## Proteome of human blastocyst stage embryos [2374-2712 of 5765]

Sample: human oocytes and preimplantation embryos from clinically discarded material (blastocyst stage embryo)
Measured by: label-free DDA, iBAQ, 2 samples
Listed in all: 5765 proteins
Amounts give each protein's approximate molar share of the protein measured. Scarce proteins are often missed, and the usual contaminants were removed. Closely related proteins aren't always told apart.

| rank | symbol | protein name | amount (ppm) | detected in |
| --- | --- | --- | --- | --- |
| 2374 | NUP54 | Nucleoporin p54 | 13 | 2/2 |
| 2375 | NUP37 | Nucleoporin Nup37 | 13 | 2/2 |
| 2376 | GORASP2 | Golgi reassembly-stacking protein 2 | 13 | 2/2 |
| 2377 | TRAF2 | TNF receptor-associated factor 2 | 13 | 2/2 |
| 2378 | CPSF2 | Cleavage and polyadenylation specificity factor subunit 2 | 13 | 2/2 |
| 2379 | MRPL11 | Large ribosomal subunit protein uL11m | 13 | 2/2 |
| 2380 | FRAS1 | Extracellular matrix organizing protein FRAS1 | 13 | 2/2 |
| 2381 | NRDC | Nardilysin | 13 | 2/2 |
| 2382 | PSMG4 | Proteasome assembly chaperone 4 | 13 | 2/2 |
| 2383 | PHF5A | PHD finger-like domain-containing protein 5A | 13 | 2/2 |
| 2384 | CHKB | Choline/ethanolamine kinase | 13 | 2/2 |
| 2385 | SMCHD1 | Structural maintenance of chromosomes flexible hinge domain-containing protein 1 | 13 | 2/2 |
| 2386 | ASNS | Asparagine synthetase [glutamine-hydrolyzing] | 13 | 2/2 |
| 2387 | EDC4 | Enhancer of mRNA-decapping protein 4 | 13 | 2/2 |
| 2388 | HUWE1 | E3 ubiquitin-protein ligase HUWE1 | 13 | 2/2 |
| 2389 | RHPN2 | Rhophilin-2 | 13 | 2/2 |
| 2390 | NUP214 | Nuclear pore complex protein Nup214 | 13 | 2/2 |
| 2391 | GINS1 | DNA replication complex GINS protein PSF1 | 13 | 2/2 |
| 2392 | PUM1 | Pumilio homolog 1 | 13 | 2/2 |
| 2393 | IPO8 | Importin-8 | 12 | 2/2 |
| 2394 | OPHN1 | Oligophrenin-1 | 12 | 2/2 |
| 2395 | KLHL4 | Kelch-like protein 4 | 12 | 2/2 |
| 2396 | NDUFAF7 | Protein arginine methyltransferase NDUFAF7, mitochondrial | 12 | 2/2 |
| 2397 | RBM15B | Putative RNA-binding protein 15B | 12 | 2/2 |
| 2398 | ALPL | Alkaline phosphatase, tissue-nonspecific isozyme | 12 | 2/2 |
| 2399 | LSS | Lanosterol synthase | 12 | 2/2 |
| 2400 | TRIM22 | E3 ubiquitin-protein ligase TRIM22 | 12 | 1/2 |
| 2401 | RAB2B | Ras-related protein Rab-2B | 12 | 1/2 |
| 2402 | PUM3 | Pumilio homolog 3 | 12 | 2/2 |
| 2403 | FCHSD1 | F-BAR and double SH3 domains protein 1 | 12 | 2/2 |
| 2404 | USP47 | Ubiquitin carboxyl-terminal hydrolase 47 | 12 | 2/2 |
| 2405 | PGM1 | Phosphoglucomutase-1 | 12 | 2/2 |
| 2406 | RBPJ | Recombining binding protein suppressor of hairless | 12 | 2/2 |
| 2407 | SLC25A46 | Mitochondrial outer membrane protein SLC25A46 | 12 | 2/2 |
| 2408 | VPS4A | Vacuolar protein sorting-associated protein 4A | 12 | 2/2 |
| 2409 | POMK | Protein O-mannose kinase | 12 | 2/2 |
| 2410 | NAT10 | RNA cytidine acetyltransferase | 12 | 2/2 |
| 2411 | GMEB1 | Glucocorticoid modulatory element-binding protein 1 | 12 | 1/2 |
| 2412 | PEAK1 | Inactive tyrosine-protein kinase PEAK1 | 12 | 2/2 |
| 2413 | HSPBAP1 | HSPB1-associated protein 1 | 12 | 2/2 |
| 2414 | NOP9 | Nucleolar protein 9 | 12 | 2/2 |
| 2415 | RP2 | Protein XRP2 | 12 | 2/2 |
| 2416 | LAS1L | Ribosomal biogenesis protein LAS1L | 12 | 2/2 |
| 2417 | WDHD1 | WD repeat and HMG-box DNA-binding protein 1 | 12 | 2/2 |
| 2418 | MRPL2 | Large ribosomal subunit protein uL2m | 12 | 2/2 |
| 2419 | SNX9 | Sorting nexin-9 | 12 | 2/2 |
| 2420 | MTDH | Protein LYRIC | 12 | 2/2 |
| 2421 | PHGDH | D-3-phosphoglycerate dehydrogenase | 12 | 2/2 |
| 2422 | XPOT | Exportin-T | 12 | 2/2 |
| 2423 | CROT | Peroxisomal carnitine O-octanoyltransferase | 12 | 2/2 |
| 2424 | DFFA | DNA fragmentation factor subunit alpha | 12 | 2/2 |
| 2425 | DVL3 | Segment polarity protein dishevelled homolog DVL-3 | 12 | 1/2 |
| 2426 | CHPF2 | Chondroitin sulfate glucuronyltransferase | 12 | 2/2 |
| 2427 | SEPHS1 | Selenide, water dikinase 1 | 12 | 2/2 |
| 2428 | ORC4 | Origin recognition complex subunit 4 | 12 | 2/2 |
| 2429 | DDX46 | Probable ATP-dependent RNA helicase DDX46 | 12 | 2/2 |
| 2430 | HARS1 | Histidine--tRNA ligase, cytoplasmic | 12 | 2/2 |
| 2431 | ARID2 | AT-rich interactive domain-containing protein 2 | 12 | 2/2 |
| 2432 | TBC1D7 | TBC1 domain family member 7 | 12 | 2/2 |
| 2433 | AP3D1 | AP-3 complex subunit delta-1 | 12 | 2/2 |
| 2434 | JAK1 | Tyrosine-protein kinase JAK1 | 12 | 2/2 |
| 2435 | SELENOI | Ethanolaminephosphotransferase 1 | 12 | 1/2 |
| 2436 | GTF3C5 | General transcription factor 3C polypeptide 5 | 12 | 2/2 |
| 2437 | TUBGCP2 | Gamma-tubulin complex component 2 | 12 | 2/2 |
| 2438 | TBC1D23 | TBC1 domain family member 23 | 12 | 2/2 |
| 2439 | LARS1 | Leucine--tRNA ligase, cytoplasmic | 12 | 2/2 |
| 2440 | GNAI3 | Guanine nucleotide-binding protein G(i) subunit alpha-3 | 12 | 2/2 |
| 2441 | MEX3D | RNA-binding protein MEX3D | 12 | 2/2 |
| 2442 | LACTB | Serine beta-lactamase-like protein LACTB, mitochondrial | 12 | 2/2 |
| 2443 | CENPU | Centromere protein U | 12 | 2/2 |
| 2444 | BCAS2 | Pre-mRNA-splicing factor SPF27 | 12 | 2/2 |
| 2445 | HLTF | Helicase-like transcription factor | 12 | 2/2 |
| 2446 | STX18 | Syntaxin-18 | 12 | 2/2 |
| 2447 | THBS1 | Thrombospondin-1 | 12 | 2/2 |
| 2448 | NUCB2 | Nucleobindin-2 | 12 | 2/2 |
| 2449 | HOMER1 | Homer protein homolog 1 | 12 | 2/2 |
| 2450 | PTPN1 | Tyrosine-protein phosphatase non-receptor type 1 | 12 | 2/2 |
| 2451 | NUDT14 | Uridine diphosphate glucose pyrophosphatase NUDT14 | 12 | 2/2 |
| 2452 | CLPX | ATP-dependent clpX-like chaperone, mitochondrial | 12 | 2/2 |
| 2453 | RBM42 | RNA-binding protein 42 | 12 | 2/2 |
| 2454 | KIF13B | Kinesin-like protein KIF13B | 12 | 2/2 |
| 2455 | PCYT2 | Ethanolamine-phosphate cytidylyltransferase | 12 | 2/2 |
| 2456 | PHYHD1 | Phytanoyl-CoA dioxygenase domain-containing protein 1 | 12 | 2/2 |
| 2457 | SURF6 | Surfeit locus protein 6 | 12 | 2/2 |
| 2458 | RBPMS2 | RNA-binding protein with multiple splicing 2 | 12 | 2/2 |
| 2459 | CAPG | Macrophage-capping protein | 12 | 1/2 |
| 2460 | HDGFL2 | Hepatoma-derived growth factor-related protein 2 | 12 | 2/2 |
| 2461 | RNF7 | RING-box protein 2 | 12 | 1/2 |
| 2462 | DMWD | Dystrophia myotonica WD repeat-containing protein | 12 | 2/2 |
| 2463 | POLR1G | DNA-directed RNA polymerase I subunit RPA34 | 12 | 2/2 |
| 2464 | RBM15 | RNA-binding protein 15 | 12 | 2/2 |
| 2465 | AP3B1 | AP-3 complex subunit beta-1 | 12 | 2/2 |
| 2466 | SMARCAL1 | SWI/SNF-related matrix-associated actin-dependent regulator of chromatin subfamily A-like protein 1 | 12 | 2/2 |
| 2467 | TTC1 | Tetratricopeptide repeat protein 1 | 12 | 2/2 |
| 2468 | VGF | Neurosecretory protein VGF | 12 | 1/2 |
| 2469 | CAMK2D | Calcium/calmodulin-dependent protein kinase type II subunit delta | 12 | 2/2 |
| 2470 | CYFIP1 | Cytoplasmic FMR1-interacting protein 1 | 12 | 2/2 |
| 2471 | GOLM2 | Protein GOLM2 | 12 | 2/2 |
| 2472 | MAP2K4 | Dual specificity mitogen-activated protein kinase kinase 4 | 12 | 2/2 |
| 2473 | PFKM | ATP-dependent 6-phosphofructokinase, muscle type | 12 | 2/2 |
| 2474 | AHCYL2 | Adenosylhomocysteinase 3 | 12 | 2/2 |
| 2475 | CCNJ | Cyclin-J | 12 | 1/2 |
| 2476 | ZC3H8 | Zinc finger CCCH domain-containing protein 8 | 12 | 1/2 |
| 2477 | BCCIP | BRCA2 and CDKN1A-interacting protein | 12 | 2/2 |
| 2478 | ADA | Adenosine deaminase | 12 | 2/2 |
| 2479 | SLC29A3 | Equilibrative nucleoside transporter 3 | 12 | 2/2 |
| 2480 | HPF1 | Histone PARylation factor 1 | 12 | 2/2 |
| 2481 | MRPL19 | Large ribosomal subunit protein bL19m | 12 | 1/2 |
| 2482 | ZNF326 | DBIRD complex subunit ZNF326 | 12 | 2/2 |
| 2483 | ATP6V0D1 | V-type proton ATPase subunit d 1 | 12 | 1/2 |
| 2484 | MED23 | Mediator of RNA polymerase II transcription subunit 23 | 12 | 2/2 |
| 2485 | BLVRA | Biliverdin reductase A | 12 | 2/2 |
| 2486 | TRIP4 | Activating signal cointegrator 1 | 12 | 2/2 |
| 2487 | AK6 | Adenylate kinase isoenzyme 6 | 11 | 2/2 |
| 2488 | ATAD5 | ATPase family AAA domain-containing protein 5 | 11 | 2/2 |
| 2489 | ADSS2 | Adenylosuccinate synthetase isozyme 2 | 11 | 2/2 |
| 2490 | DCTD | Deoxycytidylate deaminase | 11 | 2/2 |
| 2491 | MCM2 | DNA replication licensing factor MCM2 | 11 | 2/2 |
| 2492 | GBE1 | 1,4-alpha-glucan-branching enzyme | 11 | 2/2 |
| 2493 | TBL3 | Transducin beta-like protein 3 | 11 | 2/2 |
| 2494 | CTSC | Dipeptidyl peptidase 1 | 11 | 2/2 |
| 2495 | STAM2 | Signal transducing adapter molecule 2 | 11 | 1/2 |
| 2496 | IFT74 | Intraflagellar transport protein 74 homolog | 11 | 2/2 |
| 2497 | CBR1 | Carbonyl reductase [NADPH] 1 | 11 | 2/2 |
| 2498 | UACA | Uveal autoantigen with coiled-coil domains and ankyrin repeats | 11 | 2/2 |
| 2499 | KDM5C | Lysine-specific demethylase 5C | 11 | 2/2 |
| 2500 | ZNF398 | Zinc finger protein 398 | 11 | 2/2 |
| 2501 | OXR1 | Oxidation resistance protein 1 | 11 | 2/2 |
| 2502 | ATPAF2 | ATP synthase mitochondrial F1 complex assembly factor 2 | 11 | 2/2 |
| 2503 | DPY19L4 | Probable C-mannosyltransferase DPY19L4 | 11 | 2/2 |
| 2504 | PDCD10 | Programmed cell death protein 10 | 11 | 2/2 |
| 2505 | MRPL37 | Large ribosomal subunit protein mL37 | 11 | 2/2 |
| 2506 | PRTFDC1 | Phosphoribosyltransferase domain-containing protein 1 | 11 | 2/2 |
| 2507 | KHDRBS3 | KH domain-containing, RNA-binding, signal transduction-associated protein 3 | 11 | 1/2 |
| 2508 | MKRN2 | E3 ubiquitin-protein ligase makorin-2 | 11 | 2/2 |
| 2509 | SS18 | Protein SSXT | 11 | 1/2 |
| 2510 | H1-0 | Histone H1.0 | 11 | 1/2 |
| 2511 | POLA1 | DNA polymerase alpha catalytic subunit | 11 | 2/2 |
| 2512 | STRBP | Spermatid perinuclear RNA-binding protein | 11 | 2/2 |
| 2513 | NDUFB4 | NADH dehydrogenase [ubiquinone] 1 beta subcomplex subunit 4 | 11 | 1/2 |
| 2514 | RPP30 | Ribonuclease P protein subunit p30 | 11 | 2/2 |
| 2515 | CIC | Protein capicua homolog | 11 | 2/2 |
| 2516 | EXOSC2 | Exosome complex component RRP4 | 11 | 2/2 |
| 2517 | RTL8A/RTL8C/RTL8B | Retrotransposon Gag-like protein 8A | 11 | 2/2 |
| 2518 | HSDL1 | Inactive hydroxysteroid dehydrogenase-like protein 1 | 11 | 2/2 |
| 2519 | LACTB2 | Endoribonuclease LACTB2 | 11 | 2/2 |
| 2520 | EXOC3 | Exocyst complex component 3 | 11 | 2/2 |
| 2521 | ENOPH1 | Enolase-phosphatase E1 | 11 | 1/2 |
| 2522 | CUL4A | Cullin-4A | 11 | 2/2 |
| 2523 | GLMN | Glomulin | 11 | 2/2 |
| 2524 | MVB12A | Multivesicular body subunit 12A | 11 | 1/2 |
| 2525 | POLD3 | DNA polymerase delta subunit 3 | 11 | 2/2 |
| 2526 | CLCN2 | Chloride channel protein 2 | 11 | 2/2 |
| 2527 | MRS2 | Magnesium transporter MRS2 homolog, mitochondrial | 11 | 2/2 |
| 2528 | LIMS1 | LIM and senescent cell antigen-like-containing domain protein 1 | 11 | 2/2 |
| 2529 | CYP2U1 | Cytochrome P450 2U1 | 11 | 2/2 |
| 2530 | PCM1 | Pericentriolar material 1 protein | 11 | 2/2 |
| 2531 | MRPL21 | Large ribosomal subunit protein bL21m | 11 | 2/2 |
| 2532 | VCPKMT | Protein N-lysine methyltransferase METTL21D | 11 | 2/2 |
| 2533 | MAIP1 | m-AAA protease-interacting protein 1, mitochondrial | 11 | 2/2 |
| 2534 | VKORC1L1 | Vitamin K epoxide reductase complex subunit 1-like protein 1 | 11 | 2/2 |
| 2535 | NAT14 | Probable N-acetyltransferase 14 | 11 | 1/2 |
| 2536 | POLR2J | DNA-directed RNA polymerase II subunit RPB11-a | 11 | 2/2 |
| 2537 | GNPNAT1 | Glucosamine 6-phosphate N-acetyltransferase | 11 | 2/2 |
| 2538 | BLVRB | Flavin reductase (NADPH) | 11 | 2/2 |
| 2539 | TIMM8B | Mitochondrial import inner membrane translocase subunit Tim8 B | 11 | 1/2 |
| 2540 | PPID | Peptidyl-prolyl cis-trans isomerase D | 11 | 2/2 |
| 2541 | CHEK1 | Serine/threonine-protein kinase Chk1 | 11 | 2/2 |
| 2542 | ETFDH | Electron transfer flavoprotein-ubiquinone oxidoreductase, mitochondrial | 11 | 2/2 |
| 2543 | CCN2 | CCN family member 2 | 11 | 2/2 |
| 2544 | POLR2D | DNA-directed RNA polymerase II subunit RPB4 | 11 | 2/2 |
| 2545 | ZCCHC8 | Zinc finger CCHC domain-containing protein 8 | 11 | 2/2 |
| 2546 | ARL10 | ADP-ribosylation factor-like protein 10 | 11 | 1/2 |
| 2547 | EPHA1 | Ephrin type-A receptor 1 | 11 | 2/2 |
| 2548 | CEP290 | Centrosomal protein of 290 kDa | 11 | 2/2 |
| 2549 | ARPC1A | Actin-related protein 2/3 complex subunit 1A | 11 | 2/2 |
| 2550 | MTERF1 | Transcription termination factor 1, mitochondrial | 11 | 2/2 |
| 2551 | BMS1 | Ribosome biogenesis protein BMS1 homolog | 11 | 2/2 |
| 2552 | FERRY3 | Ferry endosomal RAB5 effector complex subunit 3 | 11 | 1/2 |
| 2553 | NDUFA2 | NADH dehydrogenase [ubiquinone] 1 alpha subcomplex subunit 2 | 11 | 1/2 |
| 2554 | HELLS | Lymphoid-specific helicase | 11 | 2/2 |
| 2555 | NDUFB6 | NADH dehydrogenase [ubiquinone] 1 beta subcomplex subunit 6 | 11 | 1/2 |
| 2556 | MRPS23 | Small ribosomal subunit protein mS23 | 11 | 1/2 |
| 2557 | TRA2B | Transformer-2 protein homolog beta | 11 | 2/2 |
| 2558 | ZFR | Zinc finger RNA-binding protein | 11 | 2/2 |
| 2559 | TMED3 | Transmembrane emp24 domain-containing protein 3 | 11 | 2/2 |
| 2560 | CDK8 | Cyclin-dependent kinase 8 | 11 | 2/2 |
| 2561 | LSM14A | Protein LSM14 homolog A | 11 | 2/2 |
| 2562 | KDM1A | Lysine-specific histone demethylase 1A | 11 | 2/2 |
| 2563 | NYNRIN | Protein NYNRIN | 11 | 2/2 |
| 2564 | SHLD2 | Shieldin complex subunit 2 | 11 | 2/2 |
| 2565 | BUB1 | Mitotic checkpoint serine/threonine-protein kinase BUB1 | 11 | 2/2 |
| 2566 | LNPK | Endoplasmic reticulum junction formation protein lunapark | 11 | 2/2 |
| 2567 | TRPC1 | Short transient receptor potential channel 1 | 11 | 2/2 |
| 2568 | GEMIN5 | Gem-associated protein 5 | 11 | 2/2 |
| 2569 | SEC16A | Protein transport protein Sec16A | 11 | 2/2 |
| 2570 | COCH | Cochlin | 11 | 1/2 |
| 2571 | INTS3 | Integrator complex subunit 3 | 11 | 2/2 |
| 2572 | DPYSL3 | Dihydropyrimidinase-related protein 3 | 11 | 2/2 |
| 2573 | CEP85 | Centrosomal protein of 85 kDa | 11 | 2/2 |
| 2574 | YIPF3 | Protein YIPF3 | 11 | 2/2 |
| 2575 | PTCD2 | Pentatricopeptide repeat-containing protein 2, mitochondrial | 11 | 2/2 |
| 2576 | FBXO10 | F-box only protein 10 | 11 | 2/2 |
| 2577 | SMARCC1 | SWI/SNF complex subunit SMARCC1 | 11 | 2/2 |
| 2578 | UBE2O | (E3-independent) E2 ubiquitin-conjugating enzyme | 11 | 2/2 |
| 2579 | NUDT3 | Diphosphoinositol polyphosphate phosphohydrolase 1 | 11 | 2/2 |
| 2580 | EIF2B3 | Translation initiation factor eIF2B subunit gamma | 11 | 2/2 |
| 2581 | NME4 | Nucleoside diphosphate kinase, mitochondrial | 11 | 1/2 |
| 2582 | CEP120 | Centrosomal protein of 120 kDa | 11 | 2/2 |
| 2583 | SRPRA | Signal recognition particle receptor subunit alpha | 11 | 2/2 |
| 2584 | OARD1 | ADP-ribose glycohydrolase OARD1 | 11 | 2/2 |
| 2585 | UTP20 | Small subunit processome component 20 homolog | 11 | 2/2 |
| 2586 | ZNF706 | Zinc finger protein 706 | 11 | 1/2 |
| 2587 | STAT1 | Signal transducer and activator of transcription 1-alpha/beta | 11 | 2/2 |
| 2588 | P4HA1 | Prolyl 4-hydroxylase subunit alpha-1 | 11 | 1/2 |
| 2589 | H1-10 | Histone H1.10 | 11 | 2/2 |
| 2590 | CTPS2 | CTP synthase 2 | 11 | 2/2 |
| 2591 | NOC3L | Nucleolar complex protein 3 homolog | 11 | 2/2 |
| 2592 | RDH11 | Retinol dehydrogenase 11 | 11 | 2/2 |
| 2593 | PDE7A | High affinity 3',5'-cyclic-AMP phosphodiesterase 7A | 11 | 2/2 |
| 2594 | METAP2 | Methionine aminopeptidase 2 | 10 | 1/2 |
| 2595 | C8orf33 | UPF0488 protein C8orf33 | 10 | 2/2 |
| 2596 | UBXN2A | UBX domain-containing protein 2A | 10 | 1/2 |
| 2597 | FUBP3 | Far upstream element-binding protein 3 | 10 | 2/2 |
| 2598 | PRPF4 | U4/U6 small nuclear ribonucleoprotein Prp4 | 10 | 2/2 |
| 2599 | CLPP | ATP-dependent Clp protease proteolytic subunit, mitochondrial | 10 | 2/2 |
| 2600 | MOCS1 | Molybdenum cofactor biosynthesis protein 1 | 10 | 2/2 |
| 2601 | PPIE | Peptidyl-prolyl cis-trans isomerase E | 10 | 2/2 |
| 2602 | TRMT61A | tRNA (adenine(58)-N(1))-methyltransferase catalytic subunit TRMT61A | 10 | 1/2 |
| 2603 | MBD3 | Methyl-CpG-binding domain protein 3 | 10 | 2/2 |
| 2604 | SMC1A | Structural maintenance of chromosomes protein 1A | 10 | 2/2 |
| 2605 | TBC1D1 | TBC1 domain family member 1 | 10 | 2/2 |
| 2606 | SLC9A6 | Sodium/hydrogen exchanger 6 | 10 | 2/2 |
| 2607 | MAVS | Mitochondrial antiviral-signaling protein | 10 | 1/2 |
| 2608 | GPX4 | Phospholipid hydroperoxide glutathione peroxidase GPX4 | 10 | 1/2 |
| 2609 | NT5C2 | Cytosolic purine 5'-nucleotidase | 10 | 2/2 |
| 2610 | TCAIM | T-cell activation inhibitor, mitochondrial | 10 | 2/2 |
| 2611 | PDLIM4 | PDZ and LIM domain protein 4 | 10 | 1/2 |
| 2612 | UQCRFS1/UQCRFS1P1 | Cytochrome b-c1 complex subunit Rieske, mitochondrial | 10 | 1/2 |
| 2613 | MICU2 | Calcium uptake protein 2, mitochondrial | 10 | 2/2 |
| 2614 | STAT3 | Signal transducer and activator of transcription 3 | 10 | 2/2 |
| 2615 | ECHDC3 | Enoyl-CoA hydratase domain-containing protein 3, mitochondrial | 10 | 2/2 |
| 2616 | WDR43 | WD repeat-containing protein 43 | 10 | 2/2 |
| 2617 | ATXN7L3B | Ataxin-7-like protein 3B | 10 | 1/2 |
| 2618 | NUP205 | Nuclear pore complex protein Nup205 | 10 | 2/2 |
| 2619 | UBIAD1 | UbiA prenyltransferase domain-containing protein 1 | 10 | 2/2 |
| 2620 | CCNL1 | Cyclin-L1 | 10 | 2/2 |
| 2621 | NCAPG | Condensin complex subunit 3 | 10 | 2/2 |
| 2622 | EI24 | Etoposide-induced protein 2.4 homolog | 10 | 2/2 |
| 2623 | YBX3 | Y-box-binding protein 3 | 10 | 2/2 |
| 2624 | SHTN1 | Shootin-1 | 10 | 2/2 |
| 2625 | ABI1 | Abl interactor 1 | 10 | 2/2 |
| 2626 | METTL4 | N(6)-adenine-specific methyltransferase METTL4 | 10 | 2/2 |
| 2627 | ARRB2 | Beta-arrestin-2 | 10 | 2/2 |
| 2628 | VPS35L | VPS35 endosomal protein-sorting factor-like | 10 | 2/2 |
| 2629 | EMC1 | ER membrane protein complex subunit 1 | 10 | 2/2 |
| 2630 | SDHC | Succinate dehydrogenase cytochrome b560 subunit, mitochondrial | 10 | 1/2 |
| 2631 | AFDN | Afadin | 10 | 2/2 |
| 2632 | PDCD11 | Protein RRP5 homolog | 10 | 2/2 |
| 2633 | PTBP2 | Polypyrimidine tract-binding protein 2 | 10 | 2/2 |
| 2634 | RRM1 | Ribonucleoside-diphosphate reductase large subunit | 10 | 2/2 |
| 2635 | POMP | Proteasome maturation protein | 10 | 2/2 |
| 2636 | DAB2 | Disabled homolog 2 | 10 | 2/2 |
| 2637 | OIP5 | Protein Mis18-beta | 10 | 1/2 |
| 2638 | Mgu | Uroporphyrinogen-III synthase | 10 | 1/2 |
| 2639 | SEH1L | Nucleoporin SEH1 | 10 | 2/2 |
| 2640 | MRPL28 | Large ribosomal subunit protein bL28m | 10 | 2/2 |
| 2641 | SEC23B | Protein transport protein Sec23B | 10 | 2/2 |
| 2642 | SYNJ2 | Synaptojanin-2 | 10 | 1/2 |
| 2643 | ATL2 | Atlastin-2 | 10 | 2/2 |
| 2644 | FBXO16 | F-box only protein 16 | 10 | 1/2 |
| 2645 | DYNLT1 | Dynein light chain Tctex-type 1 | 10 | 1/2 |
| 2646 | AP3S1 | AP-3 complex subunit sigma-1 | 10 | 1/2 |
| 2647 | SLC7A11 | Cystine/glutamate transporter | 10 | 1/2 |
| 2648 | TMEM70 | Transmembrane protein 70, mitochondrial | 10 | 2/2 |
| 2649 | VIRMA | Protein virilizer homolog | 10 | 2/2 |
| 2650 | TAP1 | Antigen peptide transporter 1 | 10 | 2/2 |
| 2651 | LYSMD1 | LysM and putative peptidoglycan-binding domain-containing protein 1 | 10 | 1/2 |
| 2652 | UTP15 | U3 small nucleolar RNA-associated protein 15 homolog | 10 | 2/2 |
| 2653 | MED25 | Mediator of RNA polymerase II transcription subunit 25 | 10 | 2/2 |
| 2654 | NLN | Neurolysin, mitochondrial | 10 | 2/2 |
| 2655 | TIMM23/TIMM23B | Mitochondrial import inner membrane translocase subunit Tim23 | 10 | 2/2 |
| 2656 | MTMR1 | Phosphatidylinositol-3-phosphate phosphatase MTMR1 | 10 | 2/2 |
| 2657 | TAF10 | Transcription initiation factor TFIID subunit 10 | 10 | 1/2 |
| 2658 | HMGCR | 3-hydroxy-3-methylglutaryl-coenzyme A reductase | 9.9 | 2/2 |
| 2659 | SH3BGRL | Adapter SH3BGRL | 9.9 | 2/2 |
| 2660 | DUS2 | tRNA-dihydrouridine(20) synthase [NAD(P)+]-like | 9.9 | 2/2 |
| 2661 | SF3B6 | Splicing factor 3B subunit 6 | 9.9 | 1/2 |
| 2662 | VAMP7 | Vesicle-associated membrane protein 7 | 9.9 | 1/2 |
| 2663 | LMNB2 | Lamin-B2 | 9.9 | 2/2 |
| 2664 | MYC | Myc proto-oncogene protein | 9.9 | 1/2 |
| 2665 | NCBP1 | Nuclear cap-binding protein subunit 1 | 9.9 | 2/2 |
| 2666 | CNOT3 | CCR4-NOT transcription complex subunit 3 | 9.9 | 2/2 |
| 2667 | MAP3K3 | Mitogen-activated protein kinase kinase kinase 3 | 9.9 | 2/2 |
| 2668 | BUB1B | Mitotic checkpoint serine/threonine-protein kinase BUB1 beta | 9.9 | 2/2 |
| 2669 | NAPEPLD | N-acyl-phosphatidylethanolamine-hydrolyzing phospholipase D | 9.9 | 1/2 |
| 2670 | UNG | Uracil-DNA glycosylase | 9.9 | 2/2 |
| 2671 | POLR3B | DNA-directed RNA polymerase III subunit RPC2 | 9.9 | 2/2 |
| 2672 | WEE1 | Wee1-like protein kinase | 9.9 | 2/2 |
| 2673 | SPAG5 | Sperm-associated antigen 5 | 9.8 | 2/2 |
| 2674 | DTNA | Dystrobrevin alpha | 9.8 | 2/2 |
| 2675 | GSK3A | Glycogen synthase kinase-3 alpha | 9.8 | 2/2 |
| 2676 | MAP7D1 | MAP7 domain-containing protein 1 | 9.8 | 2/2 |
| 2677 | BAG6 | Large proline-rich protein BAG6 | 9.8 | 2/2 |
| 2678 | ATG7 | Ubiquitin-like modifier-activating enzyme ATG7 | 9.8 | 2/2 |
| 2679 | CUTC | Copper homeostasis protein cutC homolog | 9.8 | 1/2 |
| 2680 | FAM171A2 | Protein FAM171A2 | 9.8 | 2/2 |
| 2681 | SNAP47 | Synaptosomal-associated protein 47 | 9.8 | 2/2 |
| 2682 | CTSL | Procathepsin L | 9.8 | 2/2 |
| 2683 | CD2AP | CD2-associated protein | 9.7 | 2/2 |
| 2684 | EIF1AD | Probable RNA-binding protein EIF1AD | 9.7 | 1/2 |
| 2685 | CELF5/CELF3/CELF4 | CUGBP Elav-like family member 5 | 9.7 | 2/2 |
| 2686 | SSR1 | Translocon-associated protein subunit alpha | 9.7 | 1/2 |
| 2687 | TMED5 | Transmembrane emp24 domain-containing protein 5 | 9.7 | 2/2 |
| 2688 | ACOX1 | Peroxisomal acyl-coenzyme A oxidase 1 | 9.7 | 2/2 |
| 2689 | CLUAP1 | Clusterin-associated protein 1 | 9.7 | 2/2 |
| 2690 | CLIP2 | CAP-Gly domain-containing linker protein 2 | 9.7 | 2/2 |
| 2691 | ZIC3 | Zinc finger protein ZIC 3 | 9.7 | 1/2 |
| 2692 | WFS1 | Wolframin | 9.7 | 2/2 |
| 2693 | PWP2 | Periodic tryptophan protein 2 homolog | 9.7 | 2/2 |
| 2694 | NUBPL | Iron-sulfur cluster transfer protein NUBPL | 9.7 | 2/2 |
| 2695 | NNT | NAD(P) transhydrogenase, mitochondrial | 9.7 | 2/2 |
| 2696 | MTBP | Mdm2-binding protein | 9.6 | 2/2 |
| 2697 | SFRP1 | Secreted frizzled-related protein 1 | 9.6 | 1/2 |
| 2698 | RASSF2 | Ras association domain-containing protein 2 | 9.6 | 2/2 |
| 2699 | EHHADH | Peroxisomal bifunctional enzyme | 9.6 | 2/2 |
| 2700 | MAP3K4 | Mitogen-activated protein kinase kinase kinase 4 | 9.6 | 2/2 |
| 2701 | CEP250 | Centrosome-associated protein CEP250 | 9.6 | 2/2 |
| 2702 | LRCH2 | Leucine-rich repeat and calponin homology domain-containing protein 2 | 9.6 | 2/2 |
| 2703 | SELENOF | Selenoprotein F | 9.6 | 2/2 |
| 2704 | TBC1D9B | TBC1 domain family member 9B | 9.6 | 2/2 |
| 2705 | RBBP6 | E3 ubiquitin-protein ligase RBBP6 | 9.6 | 2/2 |
| 2706 | MRPS18B | Small ribosomal subunit protein mS40 | 9.5 | 1/2 |
| 2707 | CMTR1 | Cap-specific mRNA (nucleoside-2'-O-)-methyltransferase 1 | 9.5 | 2/2 |
| 2708 | FHL3 | Four and a half LIM domains protein 3 | 9.5 | 1/2 |
| 2709 | MZT1 | Mitotic-spindle organizing protein 1 | 9.5 | 1/2 |
| 2710 | POFUT1 | GDP-fucose protein O-fucosyltransferase 1 | 9.5 | 2/2 |
| 2711 | SHMT1 | Serine hydroxymethyltransferase, cytosolic | 9.5 | 2/2 |
| 2712 | SLX4IP | Protein SLX4IP | 9.5 | 2/2 |